## Imbibed versus after-ripened Arabidopsis Col-0 seeds: proteins of the monosomal fraction [1-302 of 906]

After-ripened seeds of Arabidopsis accession Columbia (Col-0) were compared dry and after 48 h of imbibition, when this low-dormancy accession is germinating. Seed extracts were separated on sucrose gradients and the fractions containing single ribosomes were analysed by label-free mass spectrometry. Gradient fractions are crude, so they also report on other seed proteins of similar sedimentation.

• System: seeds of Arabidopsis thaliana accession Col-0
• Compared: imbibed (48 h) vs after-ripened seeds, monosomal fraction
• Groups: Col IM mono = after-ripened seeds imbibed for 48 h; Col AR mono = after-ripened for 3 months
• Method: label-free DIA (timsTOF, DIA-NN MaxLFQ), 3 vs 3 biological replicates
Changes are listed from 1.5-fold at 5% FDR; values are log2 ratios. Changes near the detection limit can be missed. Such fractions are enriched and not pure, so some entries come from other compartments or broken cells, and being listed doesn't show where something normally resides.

Of 5962 proteins compared, 507 were higher and 399 lower in “Col IM mono” than in “Col AR mono”.

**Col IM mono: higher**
gene,name,log2 fold change
GLL22,GDSL esterase/lipase 22,+6.2
MTERF4,"Transcription termination factor MTERF4, chloroplastic",+5.8
At4g01700,At4g01700,+5.6
PME18,Pectinesterase/pectinesterase inhibitor 18,+5.3
REC1,Protein REDUCED CHLOROPLAST COVERAGE 1,+5.1
At3g45310,Thiol protease aleurain-like,+5.0
GLL23,Inactive GDSL esterase/lipase-like protein 23,+5.0
ALDH3F1,Aldehyde dehydrogenase family 3 member F1,+4.9
VTE4,"Tocopherol O-methyltransferase, chloroplastic",+4.7
At1g50920,Nucleolar GTP-binding protein 1,+4.7
RNC1,"Ribonuclease III domain-containing protein RNC1, chloroplastic",+4.7
CFM4,At4g39040,+4.6
At5g11420,BIIDXI-like protein At5g11420,+4.6
DHS1,"Phospho-2-dehydro-3-deoxyheptonate aldolase 1, chloroplastic",+4.6
At2g37990,Ribosome biogenesis regulatory protein homolog,+4.5
CATHB3,Cathepsin B-like protease 3,+4.5
UGD4,UDP-glucose 6-dehydrogenase 4,+4.4
LTL1,GDSL esterase/lipase LTL1,+4.4
ALS,"Acetolactate synthase, chloroplastic",+4.3
AHASS2,"Acetolactate synthase small subunit 2, chloroplastic",+4.3
P67,"Pentatricopeptide repeat-containing protein At4g16390, chloroplastic",+4.2
RAF1.1,"Rubisco accumulation factor 1.1, chloroplastic",+4.2
ECT3,YTH domain-containing protein ECT3,+4.1
HTH,Protein HOTHEAD,+4.1
At2g18990,Thioredoxin domain-containing protein 9 homolog,+4.1
GLO2,Glycolate oxidase 2,+4.0
At1g15730,At1g15730/F7H2_7,+4.0
BDX,Protein BIIDXI,+4.0
At2g47780,REF/SRPP-like protein At2g47780,+3.9
CHER1,Choline transporter protein 1,+3.8
MVP1,Inactive GDSL esterase/lipase-like protein 25,+3.8
CP33C,At4g09040,+3.8
NOP2A,25S rRNA (cytosine-C(5))-methyltransferase NOP2A,+3.8
TIG,"Trigger factor-like protein TIG, Chloroplastic",+3.7
AHB2,Anaerobic nitrite reductase AHB2,+3.7
BCA4,Beta carbonic anhydrase 4,+3.7
JAL4,Jacalin-related lectin 4,+3.6
FAD6,"Omega-6 fatty acid desaturase, chloroplastic",+3.6
NUG2,Nuclear/nucleolar GTPase 2,+3.6
AGAL2,Alpha-galactosidase 2,+3.5
At3g23620,Ribosome production factor 2 homolog,+3.5
At5g14450,GDSL esterase/lipase At5g14450,+3.5
At1g33040,Nascent polypeptide-associated complex subunit alpha-like protein 5,+3.5
CRD1,"Magnesium-protoporphyrin IX monomethyl ester [oxidative] cyclase, chloroplastic",+3.4
rps18,Small ribosomal subunit protein bS18c,+3.4
RBG4,"Glycine-rich RNA-binding protein 4, mitochondrial",+3.4
BPG2,"GTP-binding protein BRASSINAZOLE INSENSITIVE PALE GREEN 2, chloroplastic",+3.4
At5g45670,GDSL esterase/lipase At5g45670,+3.4
At5g61990,"Pentatricopeptide repeat-containing protein At5g61990, mitochondrial",+3.4
ISE2,DExH-box ATP-dependent RNA helicase DExH15 chloroplastic,+3.4
RABA4A,Ras-related protein RABA4a,+3.3
PEX11D,Peroxisomal membrane protein 11D,+3.3
At5g66470,"GTPase ERA-like, chloroplastic",+3.3
ENP1,Bystin,+3.3
TUBB2/TUBB3,Tubulin beta-2 chain,+3.3
At3g24530,AAA-type ATPase family protein / ankyrin repeat family protein,+3.3
At5g11010,Polynucleotide 5'-hydroxyl-kinase NOL9,+3.2
MXC9.18,Las1-like family protein,+3.2
At1g22410,Phospho-2-dehydro-3-deoxyheptonate aldolase,+3.2
At5g14910,AT5g14910/F2G14_30,+3.2
MMI9.18,Plant invertase/pectin methylesterase inhibitor superfamily protein,+3.2
At1g78850,EP1-like glycoprotein 3,+3.2
DL3925W,60S ribosome subunit biogenesis protein NIP7 homolog,+3.2
DGR2,"Protein DUF642 L-GALACTONO-1,4-LACTONE-RESPONSIVE GENE 2",+3.2
PCP2,F6A14.6 protein,+3.1
At3g24040,"Core-2/I-branching beta-1,6-N-acetylglucosaminyltransferase family protein",+3.1
WNK1,Serine/threonine-protein kinase WNK1,+3.1
ZW9,At1g58270/F19C14_8,+3.1
DVR,"Divinyl chlorophyllide a 8-vinyl-reductase, chloroplastic",+3.1
RIBA1,"Bifunctional riboflavin biosynthesis protein RIBA 1, chloroplastic",+3.1
RPI1,Probable ribose-5-phosphate isomerase 1,+3.1
BOP1,Ribosome biogenesis protein BOP1 homolog,+3.1
ARA2,Mevalonate/galactokinase family protein,+3.1
rpoC1,DNA-directed RNA polymerase subunit beta',+3.1
At3g14220,GDSL esterase/lipase At3g14220,+3.1
NSP4/NSP1,Thiohydroximate-O-sulfate sulfur/sulfate-lyase (nitrile-forming) NSP4,+3.0
EMB514,Protein EMBRYO DEFECTIVE 514,+3.0
PFP-ALPHA1,Pyrophosphate--fructose 6-phosphate 1-phosphotransferase subunit alpha 1,+3.0
CHLD,"Magnesium-chelatase subunit ChlD, chloroplastic",+3.0
METK4,S-adenosylmethionine synthase 4,+3.0
MDAR4,"Monodehydroascorbate reductase 4, peroxisomal",+3.0
ICL,Isocitrate lyase,+3.0
rps11,Small ribosomal subunit protein uS11c,+3.0
At2g46230,At2g46230/T3F17.12,+3.0
At1g23170,Uncharacterized protein,+3.0
TRM4B,S-adenosyl-L-methionine-dependent methyltransferases superfamily protein,+2.9
PCS1,Glutathione gamma-glutamylcysteinyltransferase 1,+2.9

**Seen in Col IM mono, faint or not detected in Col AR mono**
gene,description,replicates detected
BGLU23,Beta-glucosidase 23,3/3
PBP1,PYK10-binding protein 1,3/3
JAL34,Jacalin-related lectin 34,3/3
BXL2,Probable beta-D-xylosidase 2,3/3
PER69,Peroxidase 69,3/3
SCPL44,Serine carboxypeptidase-like 44,3/3
NAI2,TSA1-like protein,3/3
SBP3,Selenium-binding protein 3,3/3
PBP2/PBP1,PYK10-binding protein 2,3/3
GCP1,Germination-specific cysteine protease 1,3/3
OBGL,"GTP-binding protein OBGC, chloroplastic",3/3
UGT85A2,UDP-glycosyltransferase 85A2,3/3
At5g46580,"Pentatricopeptide repeat-containing protein At5g46580, chloroplastic",3/3
EXPA2,Expansin-A2,3/3
BGLU21,Beta-glucosidase 21,3/3
PER57,Peroxidase 57,3/3
At3g20370,AT3g20370/MQC12_13,3/3
IGMT5,Indole glucosinolate O-methyltransferase 5,3/3
GLUTRBP,"Glutamyl-tRNA reductase-binding protein, chloroplastic",3/3
ABCG35,ABC transporter G family member 35,3/3
F9D12.8,F9D12.8 protein,3/3
ENGB-2,AT5g11480/F15N18_70,3/3
At4g29690,Alkaline-phosphatase-like family protein,3/3
JAL33,Jacalin-related lectin 33,3/3
At1g62780,"Dimethylallyl, adenosine tRNA methylthiotransferase",3/3
FAR1,Fatty acyl-CoA reductase 1,3/3
SBT5.6,Subtilisin-like protease SBT5.6,3/3
AGM1,Arabinogalactan O-methyltransferase 1,3/3
CSLA2,Glucomannan 4-beta-mannosyltransferase 2,3/3
At1g29090,Cysteine proteinases superfamily protein,3/3
XTH17/XTH19/XTH18,Probable xyloglucan endotransglucosylase/hydrolase protein 17,3/3
BGLU22,Beta-glucosidase 22,3/3
XTH5,Probable xyloglucan endotransglucosylase/hydrolase protein 5,3/3
CESA3,Cellulose synthase A catalytic subunit 3 [UDP-forming],3/3
PER71,Peroxidase 71,3/3
EXPA9,Expansin-A9,3/3
PER35,Peroxidase 35,3/3
At5g20400,2-oxoglutarate (2OG) and Fe(II)-dependent oxygenase superfamily protein,3/3
ADF10,Actin-depolymerizing factor 10,3/3
At3g59040,Pentatricopeptide repeat-containing protein At3g59040,3/3
At3g27180,At3g27180,3/3
XTH31,Xyloglucan endotransglucosylase/hydrolase protein 31,3/3
MAGL8,Alpha/beta-Hydrolases superfamily protein,3/3
CHLI2,"Magnesium-chelatase subunit ChlI-2, chloroplastic",3/3
S-ACP-DES6,"Stearoyl-[acyl-carrier-protein] 9-desaturase 6, chloroplastic",3/3
At1g56700,At1g56700,3/3
MHF15.12,Ribosome biogenesis protein NSA2 homolog,3/3
PAP8,"Probable plastid-lipid-associated protein 8, chloroplastic",3/3
At5g19100,Eukaryotic aspartyl protease family protein,3/3
IGMT1/IGMT4,Indole glucosinolate O-methyltransferase 1,3/3
SDH7A,"Succinate dehydrogenase subunit 7A, mitochondrial",3/3
GPAT8/GPAT4,Probable glycerol-3-phosphate acyltransferase 8,3/3
IGMT2,Indole glucosinolate O-methyltransferase 2,3/3
At4g33540,Metallo-beta-lactamase family protein,3/3
At3g20230,AT3G20230 protein,3/3
PER73,Peroxidase 73,3/3
EMB1865,CRS1 / YhbY (CRM) domain-containing protein,3/3
RH47,"DEAD-box ATP-dependent RNA helicase 47, mitochondrial",3/3
At5g67220,tRNA-dihydrouridine(16/17) synthase [NAD(P)(+)],3/3
DRT100,DNA damage-repair/toleration protein DRT100,3/3
PCMP-A2,"Pentatricopeptide repeat-containing protein At4g18520, chloroplastic",3/3
NDB3,"External alternative NAD(P)H-ubiquinone oxidoreductase B3, mitochondrial",3/3
CHLH,"Magnesium-chelatase subunit ChlH, chloroplastic",3/3
At2g34930,Disease resistance family protein / LRR family protein,3/3
CYP71B2,Cytochrome P450 71B2,3/3
SUC1,Sucrose transport protein SUC1,3/3
At3g28460,Methyltransferase,3/3
CYP96A3,"Cytochrome P450, family 96, subfamily A, polypeptide 3",3/3
PER7,Peroxidase 7,3/3
At5g28460,Pentatricopeptide repeat-containing protein At5g28460,3/3
CESA2/CESA5/CESA6,Cellulose synthase A catalytic subunit 2 [UDP-forming],3/3
CTPS1,CTP synthase,3/3
CESA6,Cellulose synthase A catalytic subunit 6 [UDP-forming],3/3
GAD1,Glutamate decarboxylase 1,3/3
KCS19,3-ketoacyl-CoA synthase 19,3/3
PER44,Peroxidase 44,3/3
VIII-A/VIII-1,Myosin-3,3/3
At2g41810,Uncharacterized protein At2g41810,3/3
NPY3,Phototropic-responsive NPH3 family protein NPY3,3/3
At3g02060,"ATP-dependent DNA helicase At3g02060, chloroplastic",3/3
ECI3,Enoyl-CoA delta isomerase 3,3/3
CSLA9,Glucomannan 4-beta-mannosyltransferase 9,3/3
PMEI7,Pectinesterase inhibitor 7,3/3
PHB1,"Prohibitin-1, mitochondrial",3/3
DCL,"Protein DCL homolog, chloroplastic",3/3
ARO2,Armadillo repeat only 2,3/3
EXAD,At3g57630,3/3

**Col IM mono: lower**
gene,protein name,log2 fold change
XTH25,Probable xyloglucan endotransglucosylase/hydrolase protein 25,-5.3
EM1,Em-like protein GEA1,-5.2
HSP70-5,Heat shock 70 kDa protein 5,-5.1
At4g33820,"Endo-1,4-beta-xylanase 5-like",-4.8
At3g48980,O-glucosyltransferase rumi-like protein (DUF821),-4.8
ECP31,Late embryogenesis abundant protein 32,-4.7
PXG3,Probable peroxygenase 3,-4.6
At5g50170,C2 and GRAM domain-containing protein At5g50170,-4.6
At1g26690,Transmembrane emp24 domain-containing protein p24delta9,-4.6
AT4G12700.1,At4g12700,-4.5
At1g62060,UPF0540 protein At1g62060,-4.4
At1g62080,UPF0540 protein At1g62080,-4.3
LEA25,Late embryogenesis abundant domain-containing protein / LEA domain-containing protein,-4.3
CCD4,"Probable carotenoid cleavage dioxygenase 4, chloroplastic",-4.2
P4H9,Probable prolyl 4-hydroxylase 9,-4.2
HIPP27,Heavy metal-associated isoprenylated plant protein 27,-4.1
At2g21720,ArgH (DUF639),-4.1
LTP4,Non-specific lipid-transfer protein 4,-4.1
RUBY,Aldehyde oxidase GLOX,-4.1
RAB28,Late embryogenesis abundant protein 31,-4.1
At1g27990,AT1G27990 protein,-4.1
MRO11.11,At5g23850,-4.0
PER22,Peroxidase 22,-3.9
At4g25580,At4g25580/M7J2_50,-3.9
PAO,"Pheophorbide a oxygenase, chloroplastic",-3.9
OFUT29,O-fucosyltransferase 29,-3.9
At1g09580,Transmembrane emp24 domain-containing protein p24delta3,-3.8
HVA22B,HVA22-like protein b,-3.7
TSPO,Translocator protein homolog,-3.7
HPAT1,Hydroxyproline O-arabinosyltransferase 1,-3.7
CAR6,Protein C2-DOMAIN ABA-RELATED 6,-3.7
SPPL4,Signal peptide peptidase-like 4,-3.6
ENH1,Rubredoxin family protein,-3.6
At5g08460,GDSL esterase/lipase At5g08460,-3.6
At1g62305,At1g62305,-3.5
BGAL3,Beta-galactosidase 3,-3.5
At4g33740,Myb-like protein X,-3.5
PDIL5-3,Protein disulfide-isomerase 5-3,-3.4
UNE2,At1g78130,-3.4
CYP714A1,Cytochrome P450 714A1,-3.4
XYLT,"Beta-1,2-xylosyltransferase",-3.4
CYP89A9,Cytochrome P450 89A9,-3.4
PXG5,Probable peroxygenase 5,-3.4
At1g67300,Probable plastidic glucose transporter 2,-3.4
CUAO,Amine oxidase,-3.4
At1g14010,Transmembrane emp24 domain-containing protein p24delta7,-3.4
At1g18180,3-oxo-5-alpha-steroid 4-dehydrogenase (DUF1295),-3.3
DEGP1,"Protease Do-like 1, chloroplastic",-3.3
T22K18.16,AT3g10020/T22K18_16,-3.3
EM6,Em-like protein GEA6,-3.3
T16K5.230,Glycosyl hydrolase family protein 43,-3.3
FER2,"Ferritin-2, chloroplastic",-3.3
JAL36,Jacalin-related lectin 36,-3.3
PME64,Probable pectinesterase/pectinesterase inhibitor 64,-3.3
ATL6,E3 ubiquitin-protein ligase ATL6,-3.3
RTE1,Protein REVERSION-TO-ETHYLENE SENSITIVITY1,-3.3
At2g34740,Probable protein phosphatase 2C 28,-3.3
APG,Anther-specific proline-rich protein APG,-3.3
CBSDUF3,DUF21 domain-containing protein At2g14520,-3.3
At4g27700,"Rhodanese-like domain-containing protein 14, chloroplastic",-3.3
At5g56590,"Glucan endo-1,3-beta-glucosidase 13",-3.3
RLK7,Receptor-like protein kinase 7,-3.2
P4H3,Probable prolyl 4-hydroxylase 3,-3.2
TMN3,Transmembrane 9 superfamily member 3,-3.2
At4g30880,Bifunctional inhibitor/lipid-transfer protein/seed storage 2S albumin superfamily protein,-3.2
At3g03305,Putative metallophosphoesterase At3g03305,-3.2
LEA46,Late embryogenesis abundant protein 46,-3.2
At3g25160,At3g25160,-3.2
At3g19340,Aminopeptidase (DUF3754),-3.1
BGAL6,Beta-galactosidase 6,-3.1
CYP71B14,Cytochrome P450 71B14,-3.1
At4g00750,Probable methyltransferase PMT15,-3.1
T8M16_80,AT3g56750/T8M16_80,-3.1
LEA14,Probable desiccation-related protein LEA14,-3.1
AP22.17,Late embryogenesis abundant (LEA) protein,-3.1
At1g74300,Alpha/beta-Hydrolases superfamily protein,-3.0
CYP23,Peptidyl-prolyl cis-trans isomerase CYP23,-3.0
At1g01180,S-adenosyl-L-methionine-dependent methyltransferases superfamily protein,-3.0
At1g69460,Transmembrane emp24 domain-containing protein p24delta10,-3.0
At3g26950,At3g26950,-3.0
At1g71691,GDSL esterase/lipase At1g71691,-3.0
AOP3,2-oxoglutarate-dependent dioxygenase AOP3,-3.0
CSLC5,Probable xyloglucan glycosyltransferase 5,-3.0
CASP,Protein CASP,-3.0
SYT1,Synaptotagmin-1,-2.9
NAT5,Nucleobase-ascorbate transporter 5,-2.9

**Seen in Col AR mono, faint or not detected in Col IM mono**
symbol,description,replicates detected
M10,Late embryogenesis abundant protein M10,3/3
At2g05580,Glycine-rich protein family,3/3
RDL4,Probable cysteine protease RDL4,3/3
NPF7.2,Protein NRT1/ PTR FAMILY 7.2,3/3
STR9,"Rhodanese-like domain-containing protein 9, chloroplastic",3/3
PER36,Peroxidase 36,3/3
ASN1,Asparagine synthetase [glutamine-hydrolyzing] 1,3/3
UEV1A/UEV1C/UEV1D,Ubiquitin-conjugating enzyme E2 variant 1A,3/3
RS2Z32,Serine/arginine-rich splicing factor RS2Z32,3/3
GINT1,Glucosamine inositolphosphorylceramide transferase 1,3/3
DREB2D,Dehydration-responsive element-binding protein 2D,3/3
At5g54000,2-oxoglutarate (2OG) and Fe(II)-dependent oxygenase superfamily protein,3/3
AHG1,Probable protein phosphatase 2C 75,3/3
At5g03180,RING/U-box superfamily protein,3/3
BGAL2,Beta-galactosidase 2,3/3
GOLS2,Galactinol synthase 2,3/3
At1g48750,Bifunctional inhibitor/lipid-transfer protein/seed storage 2S albumin superfamily protein,3/3
AT1G11170.1,At1g11170/T28P6_16,3/3
AHL11,AT-hook motif nuclear-localized protein 11,3/3
PIRL8,Plant intracellular Ras-group-related LRR protein 8,3/3
TZF4,Zinc finger CCCH domain-containing protein 2,3/3
IPS1/IPS2,Inositol-3-phosphate synthase isozyme 1,3/3
PXG4,Probable peroxygenase 4,3/3
FUT3,Fucosyltransferase 3,3/3
HMT3,Homocysteine S-methyltransferase 3,3/3
At1g76590,At1g76590,3/3
ARGAH2,"Arginase 2, chloroplastic/mitochondrial",3/3
CTN,Splicing factor Cactin,3/3
LTP11,Non-specific lipid-transfer protein 11,3/3
ARD3,Acireductone dioxygenase 3,3/3
NPF8.1,Protein NRT1/ PTR FAMILY 8.1,3/3
At1g21400,"2-oxoisovalerate dehydrogenase subunit alpha 1, mitochondrial",3/3
At4g24930,"Thylakoid lumenal 17.9 kDa protein, chloroplastic",3/3
At3g28270,UPF0496 protein At3g28270,3/3
SGR1/SGR2,"Magnesium dechelatase SGR1, chloroplastic",3/3
PGRL1A,"PGR5-like protein 1A, chloroplastic",3/3
At2g13290,"Beta-1,4-N-acetylglucosaminyltransferase family protein",3/3
PPME1,Pectinesterase PPME1,3/3
PLT6,Probable polyol transporter 6,3/3
At1g11940,"Core-2/I-branching beta-1,6-N-acetylglucosaminyltransferase family protein",3/3
NET3A,Protein NETWORKED 3A,3/3
At4g18530,"Lysine ketoglutarate reductase trans-splicing-like protein, putative (DUF707)",3/3

Maturation and desiccation proteins such as Em-like GEA1, the LEA proteins ECP31, RAB28 and LEA25, and HSP70-5 fall steeply, while germination-associated proteases (germination-specific cysteine protease 1, cathepsin B-like protease 3) and many chloroplast proteins rise. As the monosomal fraction is not pure, much of this likely mirrors whole-seed changes during germination rather than ribosome association alone.